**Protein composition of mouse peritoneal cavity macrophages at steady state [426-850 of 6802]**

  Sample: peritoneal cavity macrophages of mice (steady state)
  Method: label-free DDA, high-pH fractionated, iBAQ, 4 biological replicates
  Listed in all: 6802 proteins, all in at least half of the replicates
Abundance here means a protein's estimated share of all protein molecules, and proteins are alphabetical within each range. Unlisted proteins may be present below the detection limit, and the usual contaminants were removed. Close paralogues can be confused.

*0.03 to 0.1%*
  Acat1
  Add3
  Adk
  Akr1a1
  Anxa11
  Anxa7
  Ap2a2
  Ap2b1
  Ap2s1
  Arf4
  Arl6ip5
  Atic
  Atp1a1
  Atp5mf
  Atp5mg
  Atp6v0d1
  Atp6v1b2
  Banf1
  Blvra
  C1qc
  Calu
  Cct3
  Cmpk1
  Cnpy2
  Copz1
  Cox5b
  Ctsa
  Ctsc
  Dars1
  Dbnl
  Ddx5
  Dld
  Ebp
  Eci1
  Ecm1
  Eef1b
  Eef1g
  Efhd2
  Elob
  Erp44
  Fkbp3
  Ganab
  Gbp1
  Gnai3
  Gpx4
  Gsto1
  Gtf2b
  Gusb
  Hal
  Hexb
  Hnrnpc
  Hnrnpm
  Hp1bp3
  Hsd17b10
  Hsd17b11
  Hsp90aa1
  Hspa9
  Icam2
  Itga6
  Itgb1
  Lamp2
  Lamtor5
  Lbr
  Man2b1
  Manf
  Mapre1
  Nans
  Nono
  Npm1
  Nqo2
  Nsf
  Pa2g4
  Pdha1
  Pepd
  Pfkl
  Plxdc2
  Prg4
  Prkcsh
  Psma1
  Psma4
  Psmb2
  Psmb3
  Ptbp1
  Ptges3
  Rab1a
  Rab27a
  Rab2a
  Ranbp1
  Rgs10
  Rpl35a
  Rpl37a
  Rps24
  S100a10
  Sar1a
  Scamp2
  Sdha
  Selenbp1/Selenbp2
  Septin7
  Sfn
  Spcs3
  Sptbn1
  Sri
  Srsf2
  Ssr1
  Ssr4
  Stom
  Syngr2
  Tardbp
  Tcp1
  Tmod3
  Tpd52
  Tpd52l2
  Tpm4
  Tufm
  Txndc17
  Ube2i
  Ugt1a7
  Uqcr10
  Vps29
  Vps35
  Vsig4
  Vwa5a
  Xdh
  Ywhah

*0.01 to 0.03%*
  Abhd14b
  Abi3
  Abracl
  Acadm
  Acads
  Acadvl
  Actn4
  Add1
  Adh5
  Adss2
  Aimp1
  Ak3
  Aldh3a2
  Aldh3b1
  Aldh9a1
  Alyref
  Anp32b
  Anp32e
  Ap2m1
  Apbb1ip
  Apex1
  Apobr
  Arcn1
  Arhgap1
  Arhgap45
  Arhgef1
  Arl8b
  Arrb2
  Atp1b3
  Atp2a2
  Atp5pb
  Atp6v1f
  Bcap31
  Bcat2
  Bin2
  Bst1
  C1qa
  C1qbp
  Cacybp
  Camk1
  Capns1
  Casp1
  Cat
  Cbr2
  Cct2
  Cct4
  Cct5
  Cct6a
  Cct7
  Cct8
  Cd180
  Cd36
  Cd44
  Cd5l
  Cd68
  Cdc37
  Chmp4b
  Cisd1
  Clint1
  Cltb
  Cma1
  Cmas
  Copa
  Cope
  Cpne3
  Creb1
  Creld2
  Cst3
  Ctsh
  Cyb5b
  Cyb5r1
  Cybc1
  Cyfip1
  Dazap1
  Dctn2
  Ddt
  Ddx3y
  Dhrs7
  Dlst
  Dnajb11
  Dnm2
  Dnpep
  Dynlrb1
  Ehd4
  Eif1ax
  Eif2s1
  Eif2s3x
  Eif3j1/Eif3j2
  Eif4a3
  Eif4h
  Elavl1
  Eloc
  Emilin2
  Ephx1
  Erlin2
  Esyt1
  Etf1
  Fcgr2
  Fcgrt
  Fis1
  Fscn1
  Gbe1
  Gbp3
  Glo1
  Glod4
  Gltp
  Gm20431
  Gnb2
  Gng12
  Gngt2
  Gnpda1
  Grb2
  Grn
  H2-K1
  Hadh
  Hbb-b1
  Hdlbp
  Hexa
  Hk1
  Hmox2
  Hnrnpa0
  Hnrnpul2
  Hpcal1
  Hsd17b12
  Hspa1a
  Hspa4
  Hyou1
  Idh3a
  Ifi204
  Ifitm2
  Impa1
  Iqgap2
  Isoc1
  Itgb5
  Ivd
  Kars1
  Khsrp
  Kpnb1
  Lamp1
  Lamtor3
  Lasp1
  Lgals3bp
  Lman1
  Lman2
  Lrpap1
  Lrrc25
  Lsm2
  Lsm3
  Lsm6
  Lta4h
  Lxn
  Lyn
  Lypla1
  M6pr
  Man2a1
  Mapk1
  Mapk14
  Mcemp1
  Mcpt4
  Mcu
  Mecp2
  Mesd
  Mob1a/Mob1b
  Mtap
  Mtch2
  Mtdh
  Myadm
  Myo1g
  Myof
  Naga
  Nagk
  Nap1l4
  Napa
  Nars1
  Ncf1
  Ncf2
  Ndufa12
  Ndufa13
  Ndufa3
  Ndufa5
  Ndufa8
  Ndufab1
  Ndufb4
  Ndufb7
  Ndufs1
  Ndufs3
  Ndufs4
  Ndufs6
  Nedd8
  Niban2
  Nipsnap2
  Nme3
  Nsfl1c
  Nucb2
  Nucks1
  Nutf2
  Oat
  Ogdh
  Ostc
  Otub1
  P2rx4
  Pak2
  Pcbd2
  Pdcd10
  Pdcd4
  Pdcd6ip
  Pgls
  Phb1
  Picalm
  Pmm2
  Ppp2ca
  Ppp2r1a
  Ppp3ca
  Prdx3
  Prdx4
  Prg2
  Psma3
  Psmb4
  Psmb8
  Psmd4
  Psme2
  Ptbp3
  Ptpa
  Qdpr
  Rab18
  Rab1b
  Rab31
  Rab8b
  Ralb
  Raly
  Rap1a
  Rap2b
  Rbbp7
  Rbm3
  Rbmxl1
  Reep5
  Rpl29
  Rrbp1
  Rtcb
  Ruvbl1
  Ruvbl2
  Sarnp
  Scamp3
  Scp2
  Sdhb
  Sec11a
  Sec13
  Sec22b
  Sec61a1
  Sec61g
  Selenof
  Serbp1
  Serpinb8
  Sfxn1
  Skp1
  Slc25a11
  Slc25a4
  Snd1
  Snrpa
  Snrpe
  Snu13
  Snx1
  Spcs2
  Srsf5
  Srsf7
  Stip1
  Stk24
  Sts
  Stt3a
  Stx12
  Sucla2
  Suclg1
  Suclg2
  Syncrip
  Tapbp
  Tbca
  Tcirg1
  Thbs1
  Timd4
  Timm13
  Timm9
  Tmpo
  Tnfaip8
  Tsga10
  Tsn
  Twf1
  Twf2
  Txndc5
  Txnl1
  U2af2
  Ube2d2/Ube2d3/Ube2d2b
  Ube2m
  Uggt1
  Ugp2
  Uqcrfs1
  Uqcrh
  Vapa
  Vat1
  Vps26a
  Wars1
  Zyx